## Polypeptide N-acetylgalactosaminyltransferase 17 (Galnt17), Mus musculus

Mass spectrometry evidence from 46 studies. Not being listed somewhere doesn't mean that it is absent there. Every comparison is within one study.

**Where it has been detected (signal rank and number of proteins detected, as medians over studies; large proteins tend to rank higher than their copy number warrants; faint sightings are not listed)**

- dorsal root ganglion  rank 2100 of 7900 (3 studies, 1400 to 2400)
- hippocampal neurons  rank 2300 of 7300 (2 studies, 1400 to 3200)
- hippocampal CA pyramidal cell layer  rank 1700 of 3800 (1 study)
- embryonic fibroblasts  rank 2500 of 6400 (6 studies, 1800 to 4800)
- cortical neurons  rank 3100 of 7700 (2 studies, 2800 to 3500)
- cortical GFP-negative cells  rank 2500 of 4700 (1 study)
- forebrain excitatory neurons  rank 2600 of 4700 (1 study)
- hippocampus  rank 3200 of 6700 (11 studies, middle half 3000 to 4100)
- dentate gyrus  rank 2700 of 4700 (1 study)
- pericytes  rank 3000 of 5000 (1 study)
- cortical astrocytes  rank 3400 of 6500 (1 study)
- thalamus  rank 4200 of 8800 (1 study)
- cerebral cortex  rank 4300 of 7800 (2 studies, 4200 to 4300)
- striatum  rank 4300 of 7800 (3 studies, 3800 to 5300)
- brain  rank 4500 of 7700 (4 studies, 2900 to 5400)
- retina  rank 4700 of 7700 (1 study)
- hypothalamus  rank 4300 of 6300 (1 study)
- primary neurons  rank 5500 of 9200 (1 study)
- fibroblasts  rank 5300 of 7900 (1 study)

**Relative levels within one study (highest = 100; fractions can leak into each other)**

- hippocampus 100, cerebral cortex 43, cerebellum 32
- dorsal root ganglion 100, dorsal spinal cord 13
- hippocampus 100, septum 71, striatum 59, tectum 49, down to olfactory bulb 27

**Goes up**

- pexidartinib (PLX3397) microglia depletion vs untreated control [cerebrospinal fluid of 3-month-old C57BL/6J mice]: 1.7× (n=9)
- CYLD-deficient vs wild-type, day 4 of reprogramming [mouse embryonic fibroblasts and early iPSC colonies during reprogramming with Yamanaka factors]: 1.7× (n=3)
- 4 weeks vs 1 week of age [kidney of C57BL/6J mice]: 3.1× (n=10)

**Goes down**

- day 3 vs day 0 of reprogramming, wild-type [mouse embryonic fibroblasts and early iPSC colonies during reprogramming with Yamanaka factors]: 5.1× (n=3)
- day 3 vs day 0 of reprogramming, CYLD-deficient [mouse embryonic fibroblasts and early iPSC colonies during reprogramming with Yamanaka factors]: 2.7× (n=3)
- postnatal day 5 vs day 2 [oocytes isolated from mouse ovaries]: quantified only in P2 (n=6)
- siRNA knockdown vs negative control siRNA [cultured NG2-positive pericytes from mouse skin]: 1.5× (n=3)

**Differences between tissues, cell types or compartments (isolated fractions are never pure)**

- GFP-positive interneurons vs GFP-negative cells, both sham [Mus musculus]: 2.3× lower (n=6)
- dentate gyrus granule cells vs CA pyramidal cells [Mus musculus]: 2.5× lower (n=2)
- dorsal spinal cord vs dorsal root ganglia [Mus musculus]: 7.6× lower (n=6)
- cranial vs spinal motor neurons, both untreated at 0 h [Mus musculus]: 2.9× higher (n=2)